## Pseudomonas aeruginosa PA0126, Lipoprotein

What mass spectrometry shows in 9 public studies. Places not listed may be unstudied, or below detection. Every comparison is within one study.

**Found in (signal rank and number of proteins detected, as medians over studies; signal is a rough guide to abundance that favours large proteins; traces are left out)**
* cultured cells	no. 920 of 3500 (6 studies, 710 to 1400)
* cultured cells (Pseudomonas aeruginosa with Pseudomonas phage phiKZ)	no. 1100 of 3000 (2 studies, 950 to 1200)
* intracellular in epithelial cells (Pseudomonas aeruginosa with Homo sapiens)	no. 1500 of 4200 (1 study)
* cultured cells (Pseudomonas aeruginosa with Pseudomonas phage WCHPA-P1)	no. 1900 of 3400 (1 study)

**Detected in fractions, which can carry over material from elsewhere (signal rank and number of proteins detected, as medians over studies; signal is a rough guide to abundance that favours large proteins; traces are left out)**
* cultured cells, extracellular vesicles	no. 260 of 1200 (1 study)

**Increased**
* carbenicillin (4 h) vs untreated 4 h control — Pseudomonas aeruginosa clinical isolate LESB58 grown in cation-adjusted Mueller-Hinton broth — 17-fold (n=4)
* piperacillin (4 h) vs untreated 4 h control — Pseudomonas aeruginosa clinical isolate LESB58 grown in cation-adjusted Mueller-Hinton broth — 2-fold (n=4)
* carbenicillin (4 h) vs untreated 4 h control — Pseudomonas aeruginosa clinical isolate LESlike1 grown in cation-adjusted Mueller-Hinton broth — 8.2-fold (n=4)

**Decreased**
* 10 µM D3 vs DMSO — Pseudomonas aeruginosa PAO1 cells — 1.5-fold (n=4)